## TNF receptor complex I captured with biotinylated TNF from human melanoma cells

Control-guide human melanoma cells were stimulated with biotinylated TNF, and the ligand-bound receptor complexes were pulled down on streptavidin beads. Cells given unlabeled TNF went through the same pull-down and serve as the background control. Enrichment over this control marks proteins recruited to the TNFR1 signalling complex.

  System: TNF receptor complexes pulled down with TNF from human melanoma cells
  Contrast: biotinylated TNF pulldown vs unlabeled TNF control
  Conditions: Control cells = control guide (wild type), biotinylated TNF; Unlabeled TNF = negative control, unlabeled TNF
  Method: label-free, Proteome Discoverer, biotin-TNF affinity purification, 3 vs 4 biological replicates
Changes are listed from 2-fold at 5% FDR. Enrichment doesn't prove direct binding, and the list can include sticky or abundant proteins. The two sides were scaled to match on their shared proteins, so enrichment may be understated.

Of 2830 proteins compared, 56 were enriched.

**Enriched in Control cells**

| gene | protein id | name | fold change | replicates agreeing | q |
| --- | --- | --- | --- | --- | --- |
| TNIP1 | Q15025 | TNFAIP3-interacting protein 1 | 210-fold | 3/3 | 3e-05 |
| TRAF2 | Q12933 | TNF receptor-associated factor 2 | 140-fold | 3/3 | 3e-05 |
| TRADD | Q15628 | Tumor necrosis factor receptor type 1-associated DEATH domain protein | 130-fold | 3/3 | 7e-05 |
| TNFAIP3 | P21580 | Tumor necrosis factor alpha-induced protein 3 | 67-fold | 3/3 | 0.0003 |
| TANK | Q92844 | TRAF family member-associated NF-kappa-B activator | 66-fold | 3/3 | 0.04 |
| IKBKG | Q9Y6K9 | NF-kappa-B essential modulator | 53-fold | 3/3 | 4e-05 |
| TNFRSF1A | P19438 | Tumor necrosis factor receptor superfamily member 1A | 48-fold | 3/3 | 0.001 |
| MAP3K7 | O43318 | Mitogen-activated protein kinase kinase kinase 7 | 44-fold | 3/3 | 0.003 |
| BIRC2 | Q13490 | Baculoviral IAP repeat-containing protein 2 | 42-fold | 3/3 | 6e-05 |
| RIPK1 | Q13546 | Receptor-interacting serine/threonine-protein kinase 1 | 35-fold | 3/3 | 3e-05 |
| RBCK1 | Q9BYM8 | RanBP-type and C3HC4-type zinc finger-containing protein 1 | 19-fold | 3/3 | 0.004 |
| TAB1 | Q15750 | TGF-beta-activated kinase 1 and MAP3K7-binding protein 1 | 18-fold | 3/3 | 0.003 |
| UBASH3B | Q8TF42 | Ubiquitin-associated and SH3 domain-containing protein B | 13-fold | 3/3 | 0.004 |
| BIRC3 | Q13489 | Baculoviral IAP repeat-containing protein 3 | 12-fold | 3/3 | 0.02 |
| OPTN | Q96CV9 | Optineurin | 10-fold | 3/3 | 0.0005 |
| IKBKE | Q14164 | Inhibitor of nuclear factor kappa-B kinase subunit epsilon | 9.9-fold | 3/3 | 0.0006 |
| RNF31 | Q96EP0 | E3 ubiquitin-protein ligase RNF31 | 8.5-fold | 3/3 | 0.0004 |
| PELI2 | Q9HAT8 | E3 ubiquitin-protein ligase pellino homolog 2 | 8.1-fold | 3/3 | 0.01 |
| HTRA2 | O43464 | Serine protease HTRA2, mitochondrial | 7.8-fold | 3/3 | 0.03 |
| TBK1 | Q9UHD2 | Serine/threonine-protein kinase TBK1 | 7.6-fold | 3/3 | 0.0003 |
| DIABLO | Q9NR28 | Diablo IAP-binding mitochondrial protein | 6.1-fold | 3/3 | 0.0006 |
| YBX3 | P16989 | Y-box-binding protein 3 | 6-fold | 3/3 | 0.001 |
| SFPQ | P23246 | Splicing factor, proline- and glutamine-rich | 4.8-fold | 3/3 | 0.002 |
| GIPC1 | O14908 | PDZ domain-containing protein GIPC1 | 4.6-fold | 3/3 | 0.003 |
| MTG2 | Q9H4K7 | Mitochondrial ribosome-associated GTPase 2 | 4.4-fold | 2/2 | 0.04 |
| NONO | Q15233 | Non-POU domain-containing octamer-binding protein | 4.2-fold | 3/3 | 0.0006 |
| MIB2 | Q96AX9 | E3 ubiquitin-protein ligase MIB2 | 4.1-fold | 3/3 | 0.03 |
| FMR1 | Q06787 | Fragile X messenger ribonucleoprotein 1 | 4-fold | 3/3 | 0.03 |
| IMP3 | Q9NV31 | U3 small nucleolar ribonucleoprotein protein IMP3 | 3.7-fold | 3/3 | 0.04 |
| FXR2 | P51116 | RNA-binding protein FXR2 | 3.6-fold | 3/3 | 0.02 |
| TRMT1L | Q7Z2T5 | tRNA (guanine(27)-N(2))-dimethyltransferase | 3.4-fold | 3/3 | 0.01 |
| RPS27A | P62979 | Ubiquitin-ribosomal protein eS31 fusion protein | 3.4-fold | 3/3 | 0.0006 |
| FXR1 | P51114 | RNA-binding protein FXR1 | 3.4-fold | 3/3 | 0.002 |
| TRAF1 | Q13077 | TNF receptor-associated factor 1 | 3.4-fold | 3/3 | 0.02 |
| APOD | P05090 | Apolipoprotein D | 3.1-fold | 3/3 | 0.04 |
| MYO1B | O43795 | Unconventional myosin-Ib | 3.1-fold | 3/3 | 0.02 |
| FAM98A | Q8NCA5 | Protein FAM98A | 2.9-fold | 3/3 | 0.007 |
| WRNIP1 | Q96S55 | ATPase WRNIP1 | 2.9-fold | 3/3 | 0.02 |
| G3BP2 | Q9UN86 | Ras GTPase-activating protein-binding protein 2 | 2.7-fold | 3/3 | 0.002 |
| WDR74 | Q6RFH5 | WD repeat-containing protein 74 | 2.6-fold | 3/3 | 0.04 |
| CAPRIN1 | Q14444 | Caprin-1 | 2.4-fold | 3/3 | 0.004 |
| USP10 | Q14694 | Ubiquitin carboxyl-terminal hydrolase 10 | 2.4-fold | 3/3 | 0.04 |
| MATR3 | P43243 | Matrin-3 | 2.2-fold | 3/3 | 0.02 |
| SMS | P52788 | Spermine synthase | 2.2-fold | 3/3 | 0.002 |
| RALY | Q9UKM9 | RNA-binding protein Raly | 2.1-fold | 3/3 | 0.03 |
| PSMA5 | P28066 | Proteasome subunit alpha type-5 | 2.1-fold | 3/3 | 0.001 |
| HNRNPC | P07910 | Heterogeneous nuclear ribonucleoproteins C1/C2 | 2.1-fold | 3/3 | 0.03 |
| IGF2BP3 | O00425 | Insulin-like growth factor 2 mRNA-binding protein 3 | 2-fold | 3/3 | 0.005 |
| RBMX | P38159 | RNA-binding motif protein, X chromosome | 2-fold | 3/3 | 0.03 |
| IGF2BP2 | Q9Y6M1 | Insulin-like growth factor 2 mRNA-binding protein 2 | 2-fold | 3/3 | 0.02 |
| H2AC20 | Q16777 | Histone H2A type 2-C | 2-fold | 3/3 | 0.004 |
| ACSL1 | P33121 | Long-chain-fatty-acid--CoA ligase 1 | 2-fold | 3/3 | 0.04 |
| RBM14 | Q96PK6 | RNA-binding protein 14 | 2-fold | 3/3 | 0.02 |

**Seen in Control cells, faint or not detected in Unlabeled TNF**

| symbol | accession | protein | replicates detected |
| --- | --- | --- | --- |
| UBB | P0CG47 | Polyubiquitin-B | 3/3 |
| SPATA2 | Q9UM82 | Spermatogenesis-associated protein 2 | 3/3 |
| TAX1BP1 | Q86VP1 | Tax1-binding protein 1 | 3/3 |

The enriched set reads like a map of TNFR1 complex I: the receptor TNFRSF1A with TRADD, RIPK1, TRAF2, cIAP1/2 (BIRC2, BIRC3), the LUBAC subunits RNF31 and RBCK1, NEMO (IKBKG), TAK1 with TAB1, and the ubiquitin-editing factors TNFAIP3 and TNIP1. The non-canonical IKKs TBK1 and IKBKE are also recruited, together with their adaptors TANK and optineurin. Recovered TNF is mostly the recombinant bait, and a few RNA-binding proteins such as SFPQ and NONO are probably nonspecific carry-over.